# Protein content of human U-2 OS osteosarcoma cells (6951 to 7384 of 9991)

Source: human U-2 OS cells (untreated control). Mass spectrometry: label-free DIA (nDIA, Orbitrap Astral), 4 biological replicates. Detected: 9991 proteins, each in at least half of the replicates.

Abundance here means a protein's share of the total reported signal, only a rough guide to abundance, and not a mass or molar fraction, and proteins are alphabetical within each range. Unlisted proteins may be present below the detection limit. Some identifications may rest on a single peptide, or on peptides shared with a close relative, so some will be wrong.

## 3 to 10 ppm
- ABCA4
- ABCB8
- ABHD13
- ABHD5
- ABL1
- ACAD10
- ACAD11
- ACAN
- ACTR6
- ADAM15
- ADAT3
- ADCY3
- ADD2
- ADGRL2
- AGFG2
- AIF1L
- ALKBH2
- ALKBH3
- ALS2
- AMACR
- AMD1
- AMMECR1L
- AMOT
- ANAPC15
- ANKH
- ANKIB1
- ANKRD11
- AP1S3
- AP4M1
- ARAP2
- ARHGAP8
- ARID4A
- ARL14EP
- ARSB
- ARV1
- ATF2
- ATF7
- ATG2B
- ATXN1
- B4GALT3
- B9D2
- BACH1
- BCL2L2
- BICC1
- BIRC5
- BLTP1
- BMAL1
- BMPR2
- BRCA2
- BRWD3
- BTK
- BTN2A1
- C6orf132
- C9orf50
- CACTIN
- CAMKK2
- CCDC183
- CDC7
- CDK2AP1
- CDKN1A
- CDO1
- CDPF1
- CDR2L
- CENPQ
- CEP128
- CERS5
- CGNL1
- CHEK2
- CIR1
- CLASRP
- CLEC11A
- CLK1
- CLK3
- CLSTN1
- CNEP1R1
- CNK3/IPCEF1
- CNNM2
- CNTNAP3
- COL2A1
- COMTD1
- CORO2B
- CPEB2
- CPEB4
- CPNE8
- CSNK1G1
- CT45A6/CT45A5/CT45A7/…
- CTDSPL
- CWC25
- CXXC5
- CYP2J2
- CYREN
- DCAF12L1
- DDR2
- DDX43
- DDX59
- DENND4B
- DENND5B
- DHRS13
- DHX32
- DIPK2A
- DLC1
- DNAJC5
- DOLPP1
- DPP8
- DTNB
- DYM
- EAF1
- EBF1
- EBI3
- EEF1AKMT2
- EEPD1
- EID1
- ELAC1
- ELFN2
- ENC1
- ENTPD6
- EPC1
- ERCC5
- ERN1
- ESRRB
- ETS1
- EVL
- EXO1
- EXOG
- EZH1
- FADS3
- FAM210B
- FAM8A1
- FARP2
- FASTKD1
- FBXO2
- FBXO45
- FBXO9
- FGD1
- FIG4
- FIZ1
- FKRP
- FPGS
- FRRS1
- FURIN
- FXYD6
- FZD2
- GAB1
- GALNT10
- GALNT12
- GALNT16
- GALNT6
- GDPD5
- GJA1
- GLI3
- GPN2
- GPR39
- GSE1
- GTF2H5
- GTPBP3
- GZF1
- H3-3A
- HDAC5
- HEATR5A
- HELB
- HENMT1
- HERC3
- HES1
- HSPA12B
- HYLS1
- IFIH1
- IFIT3
- IFRD1
- IFT140
- IFT22
- IFT46
- IFT70A
- IFT81
- IGFBP5
- IL1RAP
- IMPACT
- ING2
- ING4
- ING5
- IP6K1
- IQGAP2
- ITGA1
- ITGB8
- ITM2B
- JADE1
- JADE3
- JAM2
- JMJD7
- KCTD1
- KDM5B
- KLHL7
- KMT2C
- KRT9
- L3MBTL3
- LGALS7
- LIMK1
- LOXL1
- LRCH2
- LTBP2
- LTBP4
- LYRM2
- LZTS1
- LZTS2
- MAFG
- MAGEA2
- MAGEB1
- MAN2B2
- MAPK12
- MARCHF6
- MARVELD1
- MBLAC2
- MBTD1
- MCM10
- MDM1
- METTL15P1
- MEX3A
- MEX3C
- MICA
- MMAA
- MMP2
- MNT
- MOB3A
- MOCOS
- MON1B
- MRM2
- MRPL42
- MT-ATP8
- MTERF1
- MTFR1
- MTMR10
- MTMR7
- MYO10
- MZT2A
- NAA16
- NABP2
- NAGPA
- NCOA3
- NDRG4
- NDUFAF6
- NECTIN3
- NFATC4
- NFX1
- NFXL1
- NFYA
- NHLRC3
- NMI
- NPAT
- NPC1L1
- NPRL3
- NRCAM
- NRGN
- NUDT8
- NXT1
- OBSCN
- ODF2
- OGFOD2
- OTUD5
- PALM3
- PANK2
- PANK3
- PCDH15
- PCDH7
- PCDHB8
- PCNX3
- PCTP
- PDE1C
- PDE5A
- PDE6D
- PDE8A
- PDLIM3
- PEX10
- PEX12
- PGAP4
- PGBD3
- PHACTR2
- PHC1
- PHYHD1
- PIAS1
- PIBF1
- PIK3AP1
- PIP5K1C
- PJA2
- PKD2
- PKIB
- PKNOX1
- PLCD1
- PLEKHG4
- PLEKHJ1
- PLPP3
- PLSCR3
- PNMA2
- PNPLA2
- PNPLA7
- POLH
- PPP1R16A
- PRADC1
- PRAMEF17
- PRKAR1B
- PRMT9
- PRR12
- PRR14L
- PTPN3
- PTTG1IP
- PXMP4
- PYROXD1
- R3HCC1L
- RAB11FIP2
- RAB28
- RAD51
- RALGAPA1
- RALGAPA2
- RBBP8
- RBPMS
- RCAN1
- RHBDF1
- RHOF
- RIC1
- RMI1
- RNASEL
- RNF216
- RNPC3
- RPUSD4
- RWDD2B
- RYBP
- SAMTOR
- SBF2
- SCAMP4
- SDK2
- SECISBP2
- SEL1L3
- SENP8
- SEPSECS
- SESN3
- SESTD1
- SGMS1
- SGO1
- SH3BP2
- SH3BP5
- SHROOM2
- SINHCAF
- SIRT5
- SLC11A2
- SLC16A7
- SLC19A1
- SLC20A2
- SLC25A16
- SLC25A36
- SLC25A52
- SLC27A2
- SLC2A3
- SLC30A6
- SLC35A2
- SLC38A7
- SLC7A2
- SLC9A6
- SLIT2
- SMURF2
- SNAP47
- SNX13
- SNX21
- SORBS1
- SORBS2
- SOX8
- SOX9
- SPANXD/SPANXC
- SPHK2
- SREBF1
- SREBF2
- SSH2
- ST7L
- STK17B
- STRADA
- STX1B
- SYDE1
- SYNC
- TAF1C
- TAF9B
- TANK
- TATDN2
- TCEAL8
- TEDC1
- TERF1
- TEX44
- TFAP4
- TLCD1
- TLL2
- TLR6
- TM2D3
- TM7SF3
- TMC4
- TMEM168
- TMOD1
- TNK2
- TOMM40L
- TOPORS
- TPRG1L
- TPST1
- TRDMT1
- TRPV4
- TSPAN3
- TTC22
- TTC39C
- TTC7A
- TYK2
- TYW1
- UBA7
- UNC119
- UNC13A
- UNC13B
- USP1
- USP46
- VGLL4
- VHL
- VPS54
- VRK3
- WDR24
- WDR41
- WDR59
- WIPI1
- WRAP73
- YAE1
- ZBED1
- ZBTB39
- ZBTB7A
- ZHX3
- ZMYM1
- ZNF316
- ZNF451
- ZNF48
- ZNF511
- ZNF512B
- ZNF516
- ZNF580
- ZNRF2